== x16 (Serine/arginine-rich splicing factor x16) in Drosophila melanogaster [Q9V3V0] ==

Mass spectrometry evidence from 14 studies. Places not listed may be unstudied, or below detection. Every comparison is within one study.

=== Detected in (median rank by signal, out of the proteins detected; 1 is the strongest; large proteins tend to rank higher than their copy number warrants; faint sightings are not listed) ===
S2 cells [no. 850 of 1400 (1 study)]
S2R+ cells [no. 1500 of 4200 (1 study)]
head [no. 2000 of 4600 (4 studies, 340 to 2200)]
prepupa [no. 2600 of 6900 (1 study)]
preblastoderm embryo extract [no. 1600 of 2500 (1 study)]
testis [no. 3000 of 5700 (1 study)]

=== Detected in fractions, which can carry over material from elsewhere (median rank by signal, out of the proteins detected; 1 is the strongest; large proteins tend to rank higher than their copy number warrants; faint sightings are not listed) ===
L2-4 cells, final pellet [no. 140 of 3300 (1 study)]
embryo, nucleus [no. 170 of 3600 (1 study)]
embryo, nuclear matrix [no. 350 of 1300 (1 study)]

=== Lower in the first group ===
P. entomophila infection (6 h) vs uninfected [dissected guts of adult male Drosophila melanogaster]: 1.5× (n=5)
P. entomophila infection (16 h) vs uninfected [dissected guts of adult male Drosophila melanogaster]: 1.6× (n=5)

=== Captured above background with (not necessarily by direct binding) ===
Hrp48-GFP pull-down vs GFP alone [anti-GFP pull-downs from ovaries of transgenic Drosophila melanogaster flies]: quantified only in Hrp48 (n=3)
Staufen-GFP pull-down vs GFP alone [anti-GFP pull-downs from ovaries of transgenic Drosophila melanogaster flies]: quantified only in Staufen (n=3)
Vasa-GFP pull-down vs GFP alone [anti-GFP pull-downs from ovaries of transgenic Drosophila melanogaster flies]: quantified only in Vasa (n=3)